**Sus scrofa TBCK TBC1 domain containing kinase**

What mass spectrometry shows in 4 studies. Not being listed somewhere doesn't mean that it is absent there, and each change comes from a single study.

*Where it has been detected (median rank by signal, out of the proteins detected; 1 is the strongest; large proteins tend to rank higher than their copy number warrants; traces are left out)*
  pituitary gland	no. 2800 of 6400 (1 study)
  cerebral cortex	no. 2600 of 4600 (1 study)
  pancreas	no. 3300 of 6900 (1 study)
  caudate nucleus	no. 3000 of 5100 (1 study)
  pancreatic ductal organoids	no. 5300 of 8300 (1 study)